KAP120 (Importin beta-like protein KAP120) in Saccharomyces cerevisiae

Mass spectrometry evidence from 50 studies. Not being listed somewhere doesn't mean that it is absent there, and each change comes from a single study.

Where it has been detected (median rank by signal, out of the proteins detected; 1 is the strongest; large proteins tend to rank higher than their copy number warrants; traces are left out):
- meiotic cells; rank 1000 of 2600 (1 study)
- colonies; rank 1000 of 2500 (1 study)
- cultured cells; rank 1800 of 3600 (44 studies, middle half 1400 to 2200)

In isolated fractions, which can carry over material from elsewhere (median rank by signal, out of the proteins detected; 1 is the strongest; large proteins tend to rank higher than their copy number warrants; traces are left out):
- cultured cells, ribosomes; rank 500 of 1900 (1 study)
- cultured cells, 6,000 g pellet; rank 1100 of 4000 (1 study)

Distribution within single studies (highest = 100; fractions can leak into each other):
- fractions of cultured cells: 6,000 g pellet 100, cytosol 44, 3,000 g pellet 41, 12,000 g pellet 35, down to 78,000 g pellet 1

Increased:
- 2 h glycerol at 37°C vs glucose, wild type [Saccharomyces cerevisiae BY4741 cells]: 1.9-fold (n=4)
- ethanol vs glucose as carbon source, wild type [Saccharomyces cerevisiae cells]: 1.6-fold (n=4)

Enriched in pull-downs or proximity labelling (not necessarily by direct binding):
- GFP-Sgt1 pull-down vs GFP alone, after heat shock at 42 °C for 30 min [anti-GFP pull-downs from Saccharomyces cerevisiae cells expressing GFP or GFP-Sgt1]: 2.1-fold (n=4)
- Tom6 wild-type trap-peptide pull-down vs cysteine-blocked control beads [pull-downs with peptide-coupled SulfoLink beads from cytosolic fractions of Saccharomyces cerevisiae grown on glycerol medium]: 13-fold (n=3)